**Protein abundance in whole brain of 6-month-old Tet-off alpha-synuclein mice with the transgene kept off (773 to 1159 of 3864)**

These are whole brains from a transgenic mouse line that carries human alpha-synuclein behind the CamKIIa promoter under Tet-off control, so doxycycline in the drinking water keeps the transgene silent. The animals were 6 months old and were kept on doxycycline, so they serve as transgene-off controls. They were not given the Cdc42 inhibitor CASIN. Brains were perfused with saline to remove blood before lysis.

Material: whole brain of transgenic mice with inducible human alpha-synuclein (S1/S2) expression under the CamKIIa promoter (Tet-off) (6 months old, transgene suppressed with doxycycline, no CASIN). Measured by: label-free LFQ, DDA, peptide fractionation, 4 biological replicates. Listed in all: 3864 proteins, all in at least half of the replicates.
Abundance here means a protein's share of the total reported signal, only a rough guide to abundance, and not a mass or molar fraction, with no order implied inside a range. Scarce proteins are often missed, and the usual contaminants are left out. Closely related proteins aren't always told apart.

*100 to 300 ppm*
gene,accession,name
Abracl,Q4KML4,Costars family protein ABRACL
Acsbg1,Q99PU5,Long-chain-fatty-acid--CoA ligase ACSBG1
Acsf2,Q8VCW8,"Medium-chain acyl-CoA ligase ACSF2, mitochondrial"
Actbl2,Q8BFZ3,Beta-actin-like protein 2
Actn1,Q7TPR4,Alpha-actinin-1
Actn4,P57780,Alpha-actinin-4
Actr10,Q9QZB7,Actin-related protein 10
Adprh,P54923,ADP-ribosylhydrolase ARH1
Adss1,P28650,Adenylosuccinate synthetase isozyme 1
Agap3,Q8VHH5,"Arf-GAP with GTPase, ANK repeat and PH domain-containing protein 3"
Ak5,Q920P5,Adenylate kinase isoenzyme 5
Akap5,D3YVF0,A-kinase anchor protein 5
Akr7a2,Q8CG76,Aflatoxin B1 aldehyde reductase member 2
Ampd2,Q9DBT5,AMP deaminase 2
Ap1m1,P35585,AP-1 complex subunit mu-1
Ap3s1,Q9DCR2,AP-3 complex subunit sigma-1
Apeh,Q8R146,Acylamino-acid-releasing enzyme
Api5,O35841,Apoptosis inhibitor 5
Arfgap1,Q9EPJ9,ADP-ribosylation factor GTPase-activating protein 1
Arhgap35,Q91YM2,Rho GTPase-activating protein 35
Arhgap44,Q5SSM3,Rho GTPase-activating protein 44
Arhgef7,Q9ES28,Rho guanine nucleotide exchange factor 7
Armc6,Q8BNU0,Armadillo repeat-containing protein 6
Armt1,A6H630,Damage-control phosphatase ARMT1
Arpin,Q9D0A3,Arpin
Arrb1,Q8BWG8,Beta-arrestin-1
Asns,Q61024,Asparagine synthetase [glutamine-hydrolyzing]
Aspa,Q8R3P0,Aspartoacylase
Atp1b1,P14094,Sodium/potassium-transporting ATPase subunit beta-1
Atp2a2,O55143,Sarcoplasmic/endoplasmic reticulum calcium ATPase 2
Atp5f1a,Q03265,"ATP synthase F(1) complex subunit alpha, mitochondrial"
Atp5f1b,P56480,"ATP synthase F(1) complex catalytic subunit beta, mitochondrial"
Atxn10,P28658,Ataxin-10
Auh,Q9JLZ3,"Methylglutaconyl-CoA hydratase, mitochondrial"
Bcas1,Q80YN3,Breast carcinoma-amplified sequence 1 homolog
Bcas3,Q8CCN5,BCAS3 microtubule associated cell migration factor
Bcat1,P24288,"Branched-chain-amino-acid aminotransferase, cytosolic"
Bicd2,Q921C5,Protein bicaudal D homolog 2
Braf,P28028,Serine/threonine-protein kinase B-raf
Brox,Q8K2Q7,BRO1 domain-containing protein BROX
Camk1,Q91YS8,Calcium/calmodulin-dependent protein kinase type 1
Camk1d,Q8BW96,Calcium/calmodulin-dependent protein kinase type 1D
Camkk2,Q8C078,Calcium/calmodulin-dependent protein kinase kinase 2
Capns1,O88456,Calpain small subunit 1
Carm1,Q9WVG6,Histone-arginine methyltransferase CARM1
Cask,O70589,Peripheral plasma membrane protein CASK
Caskin1,Q6P9K8,Caskin-1
Cbr3,Q8K354,Carbonyl reductase [NADPH] 3
Cd81,P35762,CD81 antigen
Celf2,Q9Z0H4,CUGBP Elav-like family member 2
Ciapin1,Q8WTY4,Anamorsin
Clip1,Q922J3,CAP-Gly domain-containing linker protein 1
Clip2,Q9Z0H8,CAP-Gly domain-containing linker protein 2
Cmas,Q99KK2,N-acylneuraminate cytidylyltransferase
Cntn1,P12960,Contactin-1
Coasy,Q9DBL7,Bifunctional coenzyme A synthase
Copa,Q8CIE6,Coatomer subunit alpha
Cops6,O88545,COP9 signalosome complex subunit 6
Coro2b,Q8BH44,Coronin-2B
Cse1l,Q9ERK4,Exportin-2
Csnk2a2,O54833,Casein kinase II subunit alpha'
Csnk2b,P67871,Casein kinase II subunit beta
Cttn,Q60598,Src substrate cortactin
Cyb5b,Q9CQX2,Cytochrome b5 type B
Cygb,Q9CX80,Cytoglobin
Cyria,Q8BHZ0,CYFIP-related Rac1 interactor A
Dbnl,Q62418,Drebrin-like protein
Dclk1,Q9JLM8,Serine/threonine-protein kinase DCLK1
Dctn3,Q9Z0Y1,Dynactin subunit 3
Dctn4,Q8CBY8,Dynactin subunit 4
Dcun1d1,Q9QZ73,DCN1-like protein 1
Dek,Q7TNV0,Protein DEK
Denr,Q9CQJ6,Density-regulated protein
Dgkg,Q91WG7,Diacylglycerol kinase gamma
Dgkq,Q6P5E8,Diacylglycerol kinase theta
Dgkz,Q80UP3,Diacylglycerol kinase zeta
Dhx15,O35286,ATP-dependent RNA helicase DHX15
Dip2b,Q3UH60,Disco-interacting protein 2 homolog B
Diras1,Q91Z61,GTP-binding protein Di-Ras1
Dis3l2,Q8CI75,DIS3-like exonuclease 2
Dlg2,Q91XM9,Disks large homolog 2
Dlg3,P70175,Disks large homolog 3
Dmxl1,Q6PNC0,DmX-like protein 1
Dnaja2,Q9QYJ0,DnaJ homolog subfamily A member 2
Dnajc5,P60904,DnaJ homolog subfamily C member 5
Dpp3,Q99KK7,Dipeptidyl peptidase 3
Dync1i1,O88485,Cytoplasmic dynein 1 intermediate chain 1
Dync1li2,Q6PDL0,Cytoplasmic dynein 1 light intermediate chain 2
Dynlt3,P56387,Dynein light chain Tctex-type 3
Eif1,P48024,Eukaryotic translation initiation factor 1
Eif3b,Q8JZQ9,Eukaryotic translation initiation factor 3 subunit B
Eif3e,P60229,Eukaryotic translation initiation factor 3 subunit E
Eif4g1,Q6NZJ6,Eukaryotic translation initiation factor 4 gamma 1
Eif5,P59325,Eukaryotic translation initiation factor 5
Elob,P62869,Elongin-B
Eloc,P83940,Elongin-C
Endod1,Q8C522,Endonuclease domain-containing 1 protein
Epdr1,Q99M71,Mammalian ependymin-related protein 1
Ephx2,P34914,Bifunctional epoxide hydrolase 2
Epm2aip1,Q8VEH5,EPM2A-interacting protein 1
Epn1,Q80VP1,Epsin-1
Eprs1,Q8CGC7,Bifunctional glutamate/proline--tRNA ligase
Eri3,Q8C460,ERI1 exoribonuclease 3
Ermn,Q5EBJ4,Ermin
Etf1,Q8BWY3,Eukaryotic peptide chain release factor subunit 1
Ethe1,Q9DCM0,"Persulfide dioxygenase ETHE1, mitochondrial"
Ezr,P26040,Ezrin
F8a1,Q00558,40-kDa huntingtin-associated protein
Fahd1,Q8R0F8,"Oxaloacetate tautomerase FAHD1, mitochondrial"
Fbxo7,Q3U7U3,F-box only protein 7
Fdps,Q920E5,Farnesyl pyrophosphate synthase
Fermt2,Q8CIB5,Fermitin family homolog 2
Fnbp1,Q80TY0,Formin-binding protein 1
Fus,P56959,RNA-binding protein FUS
Gabarapl2,P60521,Gamma-aminobutyric acid receptor-associated protein-like 2
Galk1,Q9R0N0,Galactokinase
Gart,Q64737,Trifunctional purine biosynthetic protein adenosine-3
Gclm,O09172,Glutamate--cysteine ligase regulatory subunit
Gga1,Q8R0H9,ADP-ribosylation factor-binding protein GGA1
Gnb5,P62881,Guanine nucleotide-binding protein subunit beta-5
Gnl1,P36916,Guanine nucleotide-binding protein-like 1
Gnpda1,O88958,Glucosamine-6-phosphate deaminase 1
Gnpda2,Q9CRC9,Glucosamine-6-phosphate deaminase 2
Grb2,Q60631,Growth factor receptor-bound protein 2
Gria4,Q9Z2W8,Glutamate receptor 4
Gstm2,P15626,Glutathione S-transferase Mu 2
Gstz1,Q9WVL0,Maleylacetoacetate isomerase
H2az2/H2az1,Q3THW5,Histone H2A.V
Hadh,Q61425,"Hydroxyacyl-coenzyme A dehydrogenase, mitochondrial"
Hapln1,Q9QUP5,Hyaluronan and proteoglycan link protein 1
Hapln4,Q80WM4,Hyaluronan and proteoglycan link protein 4
Hars1,Q61035,"Histidine--tRNA ligase, cytoplasmic"
Hdgfl3,Q9JMG7,Hepatoma-derived growth factor-related protein 3
Hexb,P20060,Beta-hexosaminidase subunit beta
Hibch,Q8QZS1,"3-hydroxyisobutyryl-CoA hydrolase, mitochondrial"
Hint2,Q9D0S9,Adenosine 5'-monophosphoramidase HINT2
Hint3,Q9CPS6,Adenosine 5'-monophosphoramidase HINT3
Hmgb2,P30681,High mobility group protein B2
Hnrnpa3,Q8BG05,Heterogeneous nuclear ribonucleoprotein A3
Hnrnpab,Q99020,Heterogeneous nuclear ribonucleoprotein A/B
Hspa5,P20029,Endoplasmic reticulum chaperone BiP
Huwe1,Q7TMY8,E3 ubiquitin-protein ligase HUWE1
Iars1,Q8BU30,"Isoleucine--tRNA ligase, cytoplasmic"
Ide,Q9JHR7,Insulin-degrading enzyme
Idi1,P58044,Isopentenyl-diphosphate Delta-isomerase 1
Ilk,O55222,Scaffold protein ILK
Impact,O55091,Protein IMPACT
Inpp1,P49442,Inositol polyphosphate 1-phosphatase
Inpp4a,Q9EPW0,Inositol polyphosphate-4-phosphatase type I A
Ipo7,Q9EPL8,Importin-7
Ipo9,Q91YE6,Importin-9
Itpka,Q8R071,Inositol-trisphosphate 3-kinase A
Ivd,Q9JHI5,"Isovaleryl-CoA dehydrogenase, mitochondrial"
Katnb1,Q8BG40,Katanin p80 WD40 repeat-containing subunit B1
Kif1a,P33173,Kinesin-like protein KIF1A
Kpna4,O35343,Importin subunit alpha-3
Lars1,Q8BMJ2,"Leucine--tRNA ligase, cytoplasmic"
Lasp1,Q61792,LIM and SH3 domain protein 1
Lgals1,P16045,Galectin-1
Lin7c,O88952,Protein lin-7 homolog C
Lrrc47,Q505F5,Leucine-rich repeat-containing protein 47
Lypla1,P97823,Acyl-protein thioesterase 1
Madd,Q80U28,MAP kinase-activating death domain protein
Map1s,Q8C052,Microtubule-associated protein 1S
Map7,O88735,Ensconsin
Marcks,P26645,Myristoylated alanine-rich C-kinase substrate
Me1,P06801,NADP-dependent malic enzyme
Me2,Q99KE1,"NAD-dependent malic enzyme, mitochondrial"
Mink1,Q9JM52,Misshapen-like kinase 1
Mpst,Q99J99,3-mercaptopyruvate sulfurtransferase
Mtap,Q9CQ65,S-methyl-5'-thioadenosine phosphorylase
Mtmr1,Q9Z2C4,Phosphatidylinositol-3-phosphate phosphatase MTMR1
Myl12b,Q3THE2,Myosin regulatory light chain 12B
Myl6b,Q8CI43,Myosin light chain 6B
Myo18a,Q9JMH9,Unconventional myosin-XVIIIa
Nans,Q99J77,N-acetylneuraminate-9-phosphate synthase
Ncam1,P13595,Neural cell adhesion molecule 1
Ncbp1,Q3UYV9,Nuclear cap-binding protein subunit 1
Ndrg1,Q62433,Protein NDRG1
Ndrg3,Q9QYF9,Protein NDRG3
Ndufab1,Q9CR21,"Acyl carrier protein, mitochondrial"
Nebl,Q9DC07,LIM zinc-binding domain-containing Nebulette
Nf1,Q04690,Neurofibromin
Nif3l1,Q9EQ80,NIF3-like protein 1
Nit1,Q8VDK1,Deaminated glutathione amidase
Nos1,Q9Z0J4,Nitric oxide synthase 1
Nqo1,Q64669,NAD(P)H dehydrogenase [quinone] 1
Nqo2,Q9JI75,Ribosyldihydronicotinamide dehydrogenase [quinone]
Nrcam,Q810U4,Neuronal cell adhesion molecule
Nudt11/Nudt10,P0C028,Diphosphoinositol polyphosphate phosphohydrolase 3-beta
Nudt18,Q3U2V3,8-oxo-dGDP phosphatase NUDT18
Nudt2,P56380,Bis(5'-nucleosyl)-tetraphosphatase [asymmetrical]
Nudt9,Q8BVU5,"ADP-ribose pyrophosphatase, mitochondrial"
Oat,P29758,"Ornithine aminotransferase, mitochondrial"
Oga,Q9EQQ9,Protein O-GlcNAcase
Osgep,Q8BWU5,tRNA N6-adenosine threonylcarbamoyltransferase
Pa2g4,P50580,Proliferation-associated protein 2G4
Pacs2,Q3V3Q7,Phosphofurin acidic cluster sorting protein 2
Padi2,Q08642,Protein-arginine deiminase type-2
Paip1,Q8VE62,Polyadenylate-binding protein-interacting protein 1
Palm,Q9Z0P4,Paralemmin-1
Pals2,Q9JLB0,Protein PALS2
Paox,Q8C0L6,Peroxisomal N(1)-acetyl-spermine/spermidine oxidase
Pdcd10,Q8VE70,Programmed cell death protein 10
Pdcd6,P12815,Programmed cell death protein 6
Pdcd6ip,Q9WU78,Programmed cell death 6-interacting protein
Pepd,Q11136,Xaa-Pro dipeptidase
Pfas,Q5SUR0,Phosphoribosylformylglycinamidine synthase
Pfdn6,Q03958,Prefoldin subunit 6
Pgls,Q9CQ60,6-phosphogluconolactonase
Pgm3,Q9CYR6,Phosphoacetylglucosamine mutase
Phkb,Q7TSH2,Phosphorylase b kinase regulatory subunit beta
Phpt1,Q9DAK9,14 kDa phosphohistidine phosphatase
Pip4k2b,Q80XI4,Phosphatidylinositol 5-phosphate 4-kinase type-2 beta
Pithd1,Q8BWR2,PITH domain-containing protein 1
Plaa,P27612,Phospholipase A-2-activating protein
Plcxd3,Q8BLJ3,PI-PLC X domain-containing protein 3
Plp1,P60202,Myelin proteolipid protein
Pnp,P23492,Purine nucleoside phosphorylase
Poldip2,Q91VA6,Polymerase delta-interacting protein 2
Ppfia3,P60469,Liprin-alpha-3
Ppp1ca,P62137,Serine/threonine-protein phosphatase PP1-alpha catalytic subunit
Ppp1cc,P63087,Serine/threonine-protein phosphatase PP1-gamma catalytic subunit
Ppp2r5e,Q61151,Serine/threonine-protein phosphatase 2A 56 kDa regulatory subunit epsilon isoform
Ppp5c,Q60676,Serine/threonine-protein phosphatase 5
Ppp6c,Q9CQR6,Serine/threonine-protein phosphatase 6 catalytic subunit
Prepl,Q8C167,Prolyl endopeptidase-like
Prkar1b,P12849,cAMP-dependent protein kinase type I-beta regulatory subunit
Prkar2a,P12367,cAMP-dependent protein kinase type II-alpha regulatory subunit
Prmt5,Q8CIG8,Protein arginine N-methyltransferase 5
Prpf8,Q99PV0,Pre-mRNA-processing-splicing factor 8
Prune1,Q8BIW1,Exopolyphosphatase PRUNE1
Psma3,O70435,Proteasome subunit alpha type-3
Psma4,Q9R1P0,Proteasome subunit alpha type-4
Psmb1,O09061,Proteasome subunit beta type-1
Psmb3,Q9R1P1,Proteasome subunit beta type-3
Psmb4,P99026,Proteasome subunit beta type-4
Psmc1,P62192,26S proteasome regulatory subunit 4
Psmc3,O88685,26S proteasome regulatory subunit 6A
Psmc5,P62196,26S proteasome regulatory subunit 8
Psmd11,Q8BG32,26S proteasome non-ATPase regulatory subunit 11
Psmd12,Q9D8W5,26S proteasome non-ATPase regulatory subunit 12
Psmd13,Q9WVJ2,26S proteasome non-ATPase regulatory subunit 13
Psmd4,O35226,26S proteasome non-ATPase regulatory subunit 4
Psmd7,P26516,26S proteasome non-ATPase regulatory subunit 7
Psme1,P97371,Proteasome activator complex subunit 1
Pten,O08586,"Phosphatidylinositol 3,4,5-trisphosphate 3-phosphatase and dual-specificity protein phosphatase PTEN"
Ptpn11,P35235,Tyrosine-protein phosphatase non-receptor type 11
Qki,Q9QYS9,KH domain-containing RNA-binding protein QKI
Rab1b,Q9D1G1,Ras-related protein Rab-1B
Rab5a,Q9CQD1,Ras-related protein Rab-5A
Rab5b,P61021,Ras-related protein Rab-5B
Rabggta,Q9JHK4,Geranylgeranyl transferase type-2 subunit alpha
Rack1,P68040,Small ribosomal subunit protein RACK1
Rap1a,P62835,Ras-related protein Rap-1A
Rapgef2,Q8CHG7,Rap guanine nucleotide exchange factor 2
Rars1,Q9D0I9,"Arginine--tRNA ligase, cytoplasmic"
Rasal1,Q9Z268,RasGAP-activating-like protein 1
Rbm12,Q8R4X3,RNA-binding protein 12
Rdx,P26043,Radixin
Relch,Q148V7,RAB11-binding protein RELCH
Rnf214,Q8BFU3,RING finger protein 214
Rnh1,Q91VI7,Ribonuclease inhibitor
Rpl34,Q9D1R9,Large ribosomal subunit protein eL34
Rpl6,P47911,Large ribosomal subunit protein eL6
Rpl8,P62918,Large ribosomal subunit protein uL2
Rplp0,P14869,Large ribosomal subunit protein uL10
Rplp2,P99027,Large ribosomal subunit protein P2
Rps10,P63325,Small ribosomal subunit protein eS10
Rps11,P62281,Small ribosomal subunit protein uS17
Rps13,P62301,Small ribosomal subunit protein uS15
Rps16,P14131,Small ribosomal subunit protein uS9
Rps17,P63276,Small ribosomal subunit protein eS17
Rps2,P25444,Small ribosomal subunit protein uS5
Rps28,P62858,Small ribosomal subunit protein eS28
Rps3a,P97351,Small ribosomal subunit protein eS1
Rps5,P97461,Small ribosomal subunit protein uS7
Rps9,Q6ZWN5,Small ribosomal subunit protein uS4
Sbf1,Q6ZPE2,Myotubularin-related protein 5
Scrn3,Q3TMH2,Secernin-3
Scyl2,Q8CFE4,SCY1-like protein 2
Sec13,Q9D1M0,Protein SEC13 homolog
Sec14l2,Q99J08,SEC14-like protein 2
Sec23a,Q01405,Protein transport protein Sec23A
Septin2,P42208,Septin-2
Septin8,Q8CHH9,Septin-8
Serpinb1a,Q9D154,Leukocyte elastase inhibitor A
Setd7,Q8VHL1,Histone-lysine N-methyltransferase SETD7
Sgta,Q8BJU0,Small glutamine-rich tetratricopeptide repeat-containing protein alpha
Sh3bgrl3,Q91VW3,SH3 domain-binding glutamic acid-rich-like protein 3
Slc17a7,Q3TXX4,Vesicular glutamate transporter 1
Slc32a1,O35633,Vesicular inhibitory amino acid transporter
Smad2,Q62432,Mothers against decapentaplegic homolog 2
Smap1,Q91VZ6,Stromal membrane-associated protein 1
Smap2,Q7TN29,Stromal membrane-associated protein 2
Smc1a,Q9CU62,Structural maintenance of chromosomes protein 1A
Sms,P97355,Spermine synthase
Snap25,P60879,Synaptosomal-associated protein 25
Snap47,Q8R570,Synaptosomal-associated protein 47
Snrpb/Snrpn,P27048,Small nuclear ribonucleoprotein-associated protein B
Snrpd1,P62315,Small nuclear ribonucleoprotein Sm D1
Snrpd3,P62320,Small nuclear ribonucleoprotein Sm D3
Snx3,O70492,Sorting nexin-3
Sord,Q64442,Sorbitol dehydrogenase
Srgap2,Q91Z67,SLIT-ROBO Rho GTPase-activating protein 2
Srgap3,Q812A2,SLIT-ROBO Rho GTPase-activating protein 3
Sri,Q6P069,Sorcin
Stk32c,Q8QZV4,Serine/threonine-protein kinase 32C
Stk39,Q9Z1W9,STE20/SPS1-related proline-alanine-rich protein kinase
Strip1,Q8C079,Striatin-interacting protein 1
Stx1a,O35526,Syntaxin-1A
Sugt1,Q9CX34,Protein SGT1 homolog
Sv2b,Q8BG39,Synaptic vesicle glycoprotein 2B
Syn3,Q8JZP2,Synapsin-3
Tagln,P37804,Transgelin
Tardbp,Q921F2,TAR DNA-binding protein 43
Tars1,Q9D0R2,"Threonine--tRNA ligase 1, cytoplasmic"
Tbcb,Q9D1E6,Tubulin-folding cofactor B
Them4,Q3UUI3,Acyl-coenzyme A thioesterase THEM4
Tmod2,Q9JKK7,Tropomodulin-2
Trim2,Q9ESN6,Tripartite motif-containing protein 2
Trio,Q0KL02,Triple functional domain protein
Tsc22d1,P62500,TSC22 domain family protein 1
Tsfm,Q9CZR8,"Elongation factor Ts, mitochondrial"
Tsr2,Q8C8T8,Pre-rRNA-processing protein TSR2 homolog
Uba2,Q9Z1F9,SUMO-activating enzyme subunit 2
Uba3,Q8C878,NEDD8-activating enzyme E1 catalytic subunit
Ube2m,P61082,NEDD8-conjugating enzyme Ubc12
Upf1,Q9EPU0,Regulator of nonsense transcripts 1
Uqcc2,Q9CQY6,Ubiquinol-cytochrome c reductase complex assembly factor 2
Uso1,Q9Z1Z0,General vesicular transport factor p115
Usp46,P62069,Ubiquitin carboxyl-terminal hydrolase 46
Vbp1,P61759,Prefoldin subunit 3
Vcan,Q62059,Versican core protein
Vcpip1,Q8CDG3,Deubiquitinating protein VCPIP1
Vps26b,Q8C0E2,Vacuolar protein sorting-associated protein 26B
Vps29,Q9QZ88,Vacuolar protein sorting-associated protein 29
Vps50,Q8CI71,Syndetin
Wasf3,Q8VHI6,Actin-binding protein WASF3
Wasl,Q91YD9,Actin nucleation-promoting factor WASL
Wdr13,Q91V09,WD repeat-containing protein 13
Wdr37,Q8CBE3,WD repeat-containing protein 37
Wdr77,Q99J09,Methylosome protein WDR77
Wipf3,P0C7L0,WAS/WASL-interacting protein family member 3
Ykt6,Q9CQW1,Synaptobrevin homolog YKT6
Zc2hc1a,Q8BJH1,Zinc finger C2HC domain-containing protein 1A
Zng1,Q8VEH6,Zinc-regulated GTPase metalloprotein activator 1

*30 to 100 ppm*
gene_name,accession,protein
Acy1,Q99JW2,Aminoacylase-1
Akr1b7,P21300,Aldo-keto reductase family 1 member B7
Amer2,Q8CCJ4,APC membrane recruitment protein 2
Atl1,Q8BH66,Atlastin-1
Baiap2,Q8BKX1,BAR/IMD domain-containing adapter protein 2
Cdc42bpb,Q7TT50,Serine/threonine-protein kinase MRCK beta
Chordc1,Q9D1P4,Cysteine and histidine-rich domain-containing protein 1
Clic1,Q9Z1Q5,Chloride intracellular channel protein 1
Cryz,P47199,Quinone oxidoreductase
Cst3,P21460,Cystatin-C
Cul1,Q9WTX6,Cullin-1
Fhl1,P97447,Four and a half LIM domains protein 1
Fkbp3,Q62446,Peptidyl-prolyl cis-trans isomerase FKBP3
Gamt,O35969,Guanidinoacetate N-methyltransferase
Gcsh,Q91WK5,"Glycine cleavage system H protein, mitochondrial"
Gmppa,Q922H4,Mannose-1-phosphate guanylyltransferase regulatory subunit alpha
Hadhb,Q99JY0,"Trifunctional enzyme subunit beta, mitochondrial"
Hdhd3,Q9CYW4,Haloacid dehalogenase-like hydrolase domain-containing protein 3
Hnmt,Q91VF2,Histamine N-methyltransferase
Hnrnpf,Q9Z2X1,Heterogeneous nuclear ribonucleoprotein F
Kifbp,Q6ZPU9,KIF-binding protein
Mat2a,Q3THS6,S-adenosylmethionine synthase isoform type-2
Nckipsd,Q9ESJ4,NCK-interacting protein with SH3 domain
Nisch,Q80TM9,Nischarin
Nucb1,Q02819,Nucleobindin-1
Oscp1,Q8BHW2,Protein OSCP1
Pcp4l1,Q6W8Q3,Purkinje cell protein 4-like protein 1
Pdxdc1,Q99K01,Pyridoxal-dependent decarboxylase domain-containing protein 1
Pfdn5,Q9WU28,Prefoldin subunit 5
Plcl1,Q3USB7,Inactive phospholipase C-like protein 1
Ppm1h,Q3UYC0,Protein phosphatase 1H
Ppp4c,P97470,Serine/threonine-protein phosphatase 4 catalytic subunit
Pts,Q9R1Z7,6-pyruvoyl tetrahydrobiopterin synthase
Rpl18a,P62717,Large ribosomal subunit protein eL20
Rps14,P62264,Small ribosomal subunit protein uS11
Rps15a,P62245,Small ribosomal subunit protein uS8
Tars3,Q8BLY2,"Threonine--tRNA ligase 2, cytoplasmic"
Tbc1d24,Q3UUG6,TBC1 domain family member 24
Tubg1,P83887,Tubulin gamma-1 chain
Vps26c,O35075,Vacuolar protein sorting-associated protein 26C